JEQ12_001512 (Cystatin fetuin-B-type domain-containing protein), Ovis aries [A0A6P3E512]

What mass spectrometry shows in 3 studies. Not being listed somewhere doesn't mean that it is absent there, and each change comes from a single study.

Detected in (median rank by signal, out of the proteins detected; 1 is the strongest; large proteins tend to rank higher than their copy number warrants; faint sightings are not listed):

sperm; #210 of 580 (1 study)
liver; #1600 of 4800 (1 study)

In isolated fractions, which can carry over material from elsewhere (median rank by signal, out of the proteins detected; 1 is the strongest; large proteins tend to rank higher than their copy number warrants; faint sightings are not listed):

amniotic epithelial cells, culture medium; #300 of 2400 (1 study)
amniotic epithelial cells, microvesicle-depleted culture medium; #480 of 2100 (1 study)